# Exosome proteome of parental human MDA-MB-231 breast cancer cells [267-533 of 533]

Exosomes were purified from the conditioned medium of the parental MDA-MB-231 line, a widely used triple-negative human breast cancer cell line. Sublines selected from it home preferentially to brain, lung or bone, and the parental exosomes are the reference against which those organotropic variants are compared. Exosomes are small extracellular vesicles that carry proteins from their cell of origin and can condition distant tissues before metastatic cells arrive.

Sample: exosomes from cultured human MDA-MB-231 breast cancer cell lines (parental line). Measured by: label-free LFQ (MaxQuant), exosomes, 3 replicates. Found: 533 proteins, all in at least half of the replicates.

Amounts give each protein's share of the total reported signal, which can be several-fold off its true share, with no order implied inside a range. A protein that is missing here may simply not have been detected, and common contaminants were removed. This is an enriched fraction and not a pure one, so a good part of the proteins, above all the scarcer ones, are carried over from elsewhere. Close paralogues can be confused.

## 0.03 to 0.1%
gene,protein name,usual location
AARS1,"Alanine--tRNA ligase, cytoplasmic",cytoplasm and nucleus
ALDOC,Fructose-bisphosphate aldolase C,
ANGPTL3,Angiopoietin-related protein 3,secreted and cell projection
ANXA1,Annexin A1,nucleus and cytoplasm
ATP6V1A,V-type proton ATPase catalytic subunit A,cytoplasm and cytosol
BASP1,Brain acid soluble protein 1,cell membrane and cell projection
CAPNS1,Calpain small subunit 1,cytoplasm and cell membrane
CAPZA1,F-actin-capping protein subunit alpha-1,cytoplasm and cytoskeleton
CAPZB,F-actin-capping protein subunit beta,cytoplasm and cytoskeleton
CKB,Creatine kinase B-type,cytoplasm and cytosol
CMBL,Carboxymethylenebutenolidase homolog,cytoplasm and cytosol
COL1A2,Collagen alpha-2(I) chain,secreted and extracellular space
COL5A1,Collagen alpha-1(V) chain,secreted and extracellular space
DCXR,L-xylulose reductase,membrane
DIPK2B,Divergent protein kinase domain 2B,secreted
DSTN,Destrin,
ECM1,Extracellular matrix protein 1,secreted and extracellular space
EIF4A2,Eukaryotic initiation factor 4A-II,
EIF5A/EIF5AL1,Eukaryotic translation initiation factor 5A-1,cytoplasm and nucleus
EPHA2,Ephrin type-A receptor 2,cell membrane and cell projection
F11,Coagulation factor XI,secreted
FAT4,Protocadherin Fat 4,membrane
FBP1,"Fructose-1,6-bisphosphatase 1",
FHL1,Four and a half LIM domains protein 1,cytoplasm and nucleus
FKBP4,Peptidyl-prolyl cis-trans isomerase FKBP4,cytoplasm and cytosol
FLNB,Filamin-B,cytoplasm and cell cortex
GALNT7,N-acetylgalactosaminyltransferase 7,Golgi
GBE1,"1,4-alpha-glucan-branching enzyme",
GMPPB,Mannose-1-phosphate guanylyltransferase catalytic subunit beta,cytoplasm
GPD1,"Glycerol-3-phosphate dehydrogenase [NAD(+)], cytoplasmic",cytoplasm
H3C1,Histone H3.1,nucleus and chromosome
HEXB,Beta-hexosaminidase subunit beta,lysosome and cytoplasmic vesicle
HNRNPK,Heterogeneous nuclear ribonucleoprotein K,cytoplasm and nucleus
HSPA4,Heat shock 70 kDa protein 4,cytoplasm
HTRA1,Serine protease HTRA1,cell membrane and secreted
IDH1,Isocitrate dehydrogenase [NADP] cytoplasmic,cytoplasm and cytosol
LAMC1,Laminin subunit gamma-1,secreted and extracellular space
LGALSL,Galectin-related protein,
MAPRE1,Microtubule-associated protein RP/EB family member 1,cytoplasm and cytoskeleton
MDH1,"Malate dehydrogenase, cytoplasmic",cytoplasm and cytosol
MGAT2,"Alpha-1,6-mannosyl-glycoprotein 2-beta-N-acetylglucosaminyltransferase",Golgi
MTPN,Myotrophin,cytoplasm and nucleus
MVP,Major vault protein,cytoplasm and nucleus
MYH10,Myosin-10,cell projection and lamellipodium
NANS,N-acetylneuraminate-9-phosphate synthase,
NCAM1,Neural cell adhesion molecule 1,cell membrane and secreted
OLA1,Obg-like ATPase 1,cytoplasm and nucleus
OTUB1,Ubiquitin thioesterase OTUB1,cytoplasm
P4HA1,Prolyl 4-hydroxylase subunit alpha-1,endoplasmic reticulum
PA2G4,Proliferation-associated protein 2G4,cytoplasm and nucleus
PCBP1,Poly(rC)-binding protein 1,nucleus and cytoplasm
PCMT1,Protein-L-isoaspartate(D-aspartate) O-methyltransferase,cytoplasm and cytosol
PFAS,Phosphoribosylformylglycinamidine synthase,cytoplasm
PFN1,Profilin-1,cytoplasm and cytoskeleton
PLXDC2,Plexin domain-containing protein 2,membrane
PLXNB2,Plexin-B2,cell membrane
PPT1,Palmitoyl-protein thioesterase 1,lysosome and secreted
PRDX1,Peroxiredoxin-1,cytoplasm and melanosome
PSAT1,Phosphoserine aminotransferase,
PSMA5,Proteasome subunit alpha type-5,cytoplasm and nucleus
PSMC5,26S proteasome regulatory subunit 8,cytoplasm and nucleus
PSMD12,26S proteasome non-ATPase regulatory subunit 12,
PSMD5,26S proteasome non-ATPase regulatory subunit 5,
PTPN11,Tyrosine-protein phosphatase non-receptor type 11,cytoplasm and nucleus
PTPRS,Receptor-type tyrosine-protein phosphatase S,cell membrane and cell projection
PXDN,Peroxidasin homolog,secreted and extracellular space
PYGM,"Glycogen phosphorylase, muscle form",
QSOX1,Sulfhydryl oxidase 1,Golgi and secreted
RELN,Reelin,secreted and extracellular space
RGN,Regucalcin,cytoplasm
ROCK1,Rho-associated protein kinase 1,cytoplasm and cytoskeleton
RPL5,Large ribosomal subunit protein uL18,cytoplasm and nucleus
RPLP2,Large ribosomal subunit protein P2,
SEMA4B,Semaphorin-4B,membrane
SEMA7A,Semaphorin-7A,cell membrane
SEPTIN9,Septin-9,cytoplasm and cytoskeleton
SH3GLB1,Endophilin-B1,cytoplasm and Golgi
SNX2,Sorting nexin-2,early endosome membrane and cell projection
SPON2,Spondin-2,secreted and extracellular space
STAT3,Signal transducer and activator of transcription 3,cytoplasm and nucleus
SULT1C4,Sulfotransferase 1C4,cytoplasm and cytosol
TIE1,Tyrosine-protein kinase receptor Tie-1,cell membrane
TOP1,DNA topoisomerase 1,nucleus and nucleolus
TPM3,Tropomyosin alpha-3 chain,cytoplasm and cytoskeleton
TSPAN14,Tetraspanin-14,cell membrane
TUBB2A,Tubulin beta-2A chain,cytoplasm and cytoskeleton
TUBB4A,Tubulin beta-4A chain,cytoplasm and cytoskeleton
TUBB6,Tubulin beta-6 chain,cytoplasm and cytoskeleton
VIM,Vimentin,cytoplasm and cytoskeleton
XYLB,Xylulose kinase,

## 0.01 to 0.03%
gene name,protein,usual location
ACTN1,Alpha-actinin-1,cytoplasm and cytoskeleton
ACTR1A,Alpha-centractin,cytoplasm and cytoskeleton
ADAMTSL4,ADAMTS-like protein 4,secreted and extracellular space
AKR1D1,Aldo-keto reductase family 1 member D1,cytoplasm
AKR7A2,Aflatoxin B1 aldehyde reductase member 2,mitochondrion and Golgi
ALDH7A1,Alpha-aminoadipic semialdehyde dehydrogenase,cytoplasm and cytosol
ALDH8A1,2-aminomuconic semialdehyde dehydrogenase,cytoplasm
ANGPTL6,Angiopoietin-related protein 6,secreted
ANXA5,Annexin A5,
ANXA6,Annexin A6,cytoplasm and melanosome
ARF6,ADP-ribosylation factor 6,cytoplasm and cytosol
ARHGAP45,Rho GTPase-activating protein 45,cytoplasm and cell projection
ARPC1B,Actin-related protein 2/3 complex subunit 1B,cytoplasm and cytoskeleton
ARPC3,Actin-related protein 2/3 complex subunit 3,cytoplasm and cytoskeleton
ASL,Argininosuccinate lyase,
ASNS,Asparagine synthetase [glutamine-hydrolyzing],
ASPN,Asporin,secreted and extracellular space
ATP6V1B2,"V-type proton ATPase subunit B, brain isoform",apical cell membrane and melanosome
B2M,Beta-2-microglobulin,secreted and cell surface
B4GALT1,"Beta-1,4-galactosyltransferase 1",Golgi and cell membrane
BROX,BRO1 domain-containing protein BROX,nucleus
CALM1,Calmodulin,
CLSTN1,Calsyntenin-1,postsynaptic cell membrane and endoplasmic reticulum
CNN2,Calponin-2,
COL12A1,Collagen alpha-1(XII) chain,secreted and extracellular space
COL15A1,Collagen alpha-1(XV) chain,secreted and extracellular space
COL1A1,Collagen alpha-1(I) chain,secreted and extracellular space
CPNE8,Copine-8,
CSE1L,Exportin-2,cytoplasm and nucleus
CTSA,Lysosomal protective protein,lysosome
CYFIP1,Cytoplasmic FMR1-interacting protein 1,cytoplasm and perinuclear region
DDX39B,Spliceosome RNA helicase DDX39B,nucleus and cytoplasm
DNAJA1,DnaJ homolog subfamily A member 1,membrane and cytoplasm
DNAJA2,DnaJ homolog subfamily A member 2,membrane
DNM2,Dynamin-2,cytoplasm and cytoskeleton
DPYD,Dihydropyrimidine dehydrogenase [NADP(+)],cytoplasm
EFEMP2,EGF-containing fibulin-like extracellular matrix protein 2,secreted and extracellular space
EGFR,Epidermal growth factor receptor,cell membrane and endoplasmic reticulum
ELOB,Elongin-B,nucleus
EPB41,Protein 4.1,cytoplasm and cytoskeleton
ERP44,Endoplasmic reticulum resident protein 44,endoplasmic reticulum
F8,Coagulation factor VIII,secreted and extracellular space
FAM20C,Extracellular serine/threonine protein kinase FAM20C,Golgi and secreted
FAP,Prolyl endopeptidase FAP,cell surface and cell membrane
FGL1,Fibrinogen-like protein 1,secreted
FH,"Fumarate hydratase, mitochondrial",mitochondrion and cytoplasm
FTH1,Ferritin heavy chain,cytoplasm and lysosome
FUCA1,Tissue alpha-L-fucosidase,lysosome
GARS1,Glycine--tRNA ligase,cytoplasm and cell projection
GART,Trifunctional purine biosynthetic protein adenosine-3,
GCLC,Glutamate--cysteine ligase catalytic subunit,
GLO1,Lactoylglutathione lyase,
GNB4,Guanine nucleotide-binding protein subunit beta-4,
GOLGA7,Golgin subfamily A member 7,Golgi
GSN,Gelsolin,cytoplasm and cytoskeleton
GSTO1,Glutathione S-transferase omega-1,cytoplasm and cytosol
GSTZ1,Maleylacetoacetate isomerase,cytoplasm
H2AZ2/H2AZ1,Histone H2A.V,nucleus and chromosome
HARS1,"Histidine--tRNA ligase, cytoplasmic",cytoplasm
HGD,"Homogentisate 1,2-dioxygenase",
HGS,Hepatocyte growth factor-regulated tyrosine kinase substrate,cytoplasm and early endosome membrane
HINT1,Adenosine 5'-monophosphoramidase HINT1,cytoplasm and nucleus
HMCN1,Hemicentin-1,secreted and extracellular space
HNRNPA1/HNRNPA1L2,Heterogeneous nuclear ribonucleoprotein A1,nucleus and cytoplasm
HNRNPA2B1,Heterogeneous nuclear ribonucleoproteins A2/B1,nucleus and nucleoplasm
IARS1,"Isoleucine--tRNA ligase, cytoplasmic",cytoplasm and cytosol
IGF2R,Cation-independent mannose-6-phosphate receptor,Golgi and endosome membrane
IMPDH2,Inosine-5'-monophosphate dehydrogenase 2,cytoplasm and nucleus
IPO5,Importin-5,cytoplasm and nucleus
ITGB3,Integrin beta-3,cell membrane and cell projection
KARS1,Lysine--tRNA ligase,cytoplasm and cytosol
KIF23,Kinesin-like protein KIF23,nucleus and cytoplasm
KRAS,GTPase KRas,cell membrane and endomembrane system
LAMA2,Laminin subunit alpha-2,secreted and extracellular space
LYPLA1,Acyl-protein thioesterase 1,cytoplasm and cell membrane
MACROH2A1,Core histone macro-H2A.1,nucleus and chromosome
MAN2A1,Alpha-mannosidase 2,Golgi
MAPK14,Mitogen-activated protein kinase 14,cytoplasm and nucleus
ME1,NADP-dependent malic enzyme,cytoplasm
NARS1,"Asparagine--tRNA ligase, cytoplasmic",cytoplasm
NDRG2,Protein NDRG2,cytoplasm and perinuclear region
NEO1,Neogenin,cell membrane
NIBAN2,Protein Niban 2,cytoplasm and cytosol
NME2/NME2P1,Nucleoside diphosphate kinase B,cytoplasm and cell projection
NSF,Vesicle-fusing ATPase,cytoplasm
OIT3,Oncoprotein-induced transcript 3 protein,nucleus
PCBP2,Poly(rC)-binding protein 2,nucleus and cytoplasm
PCDH12,Protocadherin-12,cell membrane and cell junction
PDCD6,Programmed cell death protein 6,endoplasmic reticulum and cytoplasmic vesicle
PDLIM1,PDZ and LIM domain protein 1,cytoplasm and cytoskeleton
PGM2,Phosphopentomutase,cytoplasm and cytosol
PKLR,Pyruvate kinase PKLR,
PLCG2,"1-phosphatidylinositol 4,5-bisphosphate phosphodiesterase gamma-2",membrane raft
PLS3,Plastin-3,cytoplasm
PPA1,Inorganic pyrophosphatase,cytoplasm
PPIB,Peptidyl-prolyl cis-trans isomerase B,virion and endoplasmic reticulum
PREP,Prolyl endopeptidase,cytoplasm
PRKACB/PRKACA,cAMP-dependent protein kinase catalytic subunit beta,cytoplasm and cell membrane
PRPS1/PRPS1L1,Ribose-phosphate pyrophosphokinase 1,
PSMA7,Proteasome subunit alpha type-7,cytoplasm and nucleus
PSMD3,26S proteasome non-ATPase regulatory subunit 3,
PSMD6,26S proteasome non-ATPase regulatory subunit 6,
PSMD7,26S proteasome non-ATPase regulatory subunit 7,
PSMD8,26S proteasome non-ATPase regulatory subunit 8,
PTK7,Inactive tyrosine-protein kinase 7,membrane and cell junction
PTPRF,Receptor-type tyrosine-protein phosphatase F,membrane
PTX3,Pentraxin-related protein PTX3,secreted
RAB6B/RAB6A,Ras-related protein Rab-6B,Golgi and endoplasmic reticulum
RAB8A,Ras-related protein Rab-8A,cell membrane and Golgi
RASGRP2,RAS guanyl-releasing protein 2,cytoplasm and cytosol
RBP1,Retinol-binding protein 1,cytoplasm and lipid droplet
RHOG,Rho-related GTP-binding protein RhoG,cell membrane
RNF123,E3 ubiquitin-protein ligase RNF123,cytoplasm
RPL10,Large ribosomal subunit protein uL16,cytoplasm
RPL13A,Large ribosomal subunit protein uL13,cytoplasm
RPL14,Large ribosomal subunit protein eL14,cytoplasm
RPL18,Large ribosomal subunit protein eL18,cytoplasm and cytosol
RPL3,Large ribosomal subunit protein uL3,nucleus and nucleolus
RPL6,Large ribosomal subunit protein eL6,cytoplasm and cytosol
RPL7,Large ribosomal subunit protein uL30,cytoplasm
RPL7A,Large ribosomal subunit protein eL8,cytoplasm
RPLP0/RPLP0P6,Large ribosomal subunit protein uL10,nucleus and cytoplasm
RPS3A,Small ribosomal subunit protein eS1,cytoplasm and nucleus
RPS4X,"Small ribosomal subunit protein eS4, X isoform",cytoplasm and nucleus
S100A11,Protein S100-A11,cytoplasm and nucleus
S100A6,Protein S100-A6,nucleus and cytoplasm
SAR1A,Small COPII coat GTPase SAR1A,endoplasmic reticulum and Golgi
SARS1,"Serine--tRNA ligase, cytoplasmic",cytoplasm and nucleus
SEMA3G,Semaphorin-3G,secreted
SGCE,Epsilon-sarcoglycan,cell membrane and sarcolemma
SLC7A5,Large neutral amino acids transporter small subunit 1,apical cell membrane and cell membrane
ST13/ST13P4/ST13P5,Hsc70-interacting protein,cytoplasm
STAT5B/STAT5A,Signal transducer and activator of transcription 5B,cytoplasm and nucleus
TALDO1,Transaldolase,nucleus and cytoplasm
TGFBR3,Transforming growth factor beta receptor type 3,cell membrane and secreted
THBS2,Thrombospondin-2,
TKT,Transketolase,
TSG101,Tumor susceptibility gene 101 protein,cytoplasm and early endosome membrane
TUBA1C,Tubulin alpha-1C chain,cytoplasm and cytoskeleton
UBR4,E3 ubiquitin-protein ligase UBR4,cytoplasm and cytoskeleton
UROD,Uroporphyrinogen decarboxylase,cytoplasm and cytosol
USP14,Ubiquitin carboxyl-terminal hydrolase 14,cytoplasm and cell membrane
USP9X,Ubiquitin carboxyl-terminal hydrolase 9X,cytoplasm and cytosol
VARS1,Valine--tRNA ligase,
VASN,Vasorin,membrane and secreted
VAT1,Synaptic vesicle membrane protein VAT-1 homolog,cytoplasm and mitochondrion
VPS28,Vacuolar protein sorting-associated protein 28 homolog,cell membrane and late endosome membrane
VPS4A,Vacuolar protein sorting-associated protein 4A,late endosome membrane and midbody
XPO1,Exportin-1,cytoplasm and nucleus

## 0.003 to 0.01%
gene,description,usual location
ACSL4,Long-chain-fatty-acid--CoA ligase 4,mitochondrion and peroxisome
ARL1,ADP-ribosylation factor-like protein 1,Golgi and membrane
BLMH,Bleomycin hydrolase,cytoplasm and cytoplasmic granule
C2,Complement C2,secreted and cell surface
CAPZA2,F-actin-capping protein subunit alpha-2,
CDC37,Hsp90 co-chaperone Cdc37,cytoplasm
COL18A1,Collagen alpha-1(XVIII) chain,secreted and extracellular space
DDX3X/DDX3Y,ATP-dependent RNA helicase DDX3X,cell membrane and nucleus
DNM3,Dynamin-3,cytoplasm and cytoskeleton
FAM3C,Protein FAM3C,secreted and cytoplasmic vesicle
GALNT1,Polypeptide N-acetylgalactosaminyltransferase 1,Golgi and secreted
GMPS,GMP synthase [glutamine-hydrolyzing],cytoplasm and cytosol
GNG12,Guanine nucleotide-binding protein G(I)/G(S)/G(O) subunit gamma-12,cell membrane
ITGA2,Integrin alpha-2,membrane
KIF5B,Kinesin-1 heavy chain,cytoplasm and cytoskeleton
LARS1,"Leucine--tRNA ligase, cytoplasmic",cytoplasm
LPL,Lipoprotein lipase,cell membrane and secreted
MAN2A2,Alpha-mannosidase 2x,Golgi
PAK2,Serine/threonine-protein kinase PAK 2,cytoplasm and nucleus
PSMD14,26S proteasome non-ATPase regulatory subunit 14,
RAB35,Ras-related protein Rab-35,cell membrane and membrane
RPL15,Large ribosomal subunit protein eL15,cytoplasm
RPL17,Large ribosomal subunit protein uL22,cytoplasm
RPS2,Small ribosomal subunit protein uS5,cytoplasm and nucleus
STK24,Serine/threonine-protein kinase 24,cytoplasm and nucleus
TINAGL1,Tubulointerstitial nephritis antigen-like,secreted
USP5,Ubiquitin carboxyl-terminal hydrolase 5,cytoplasm and stress granule
VCP,Transitional endoplasmic reticulum ATPase,cytoplasm and cytosol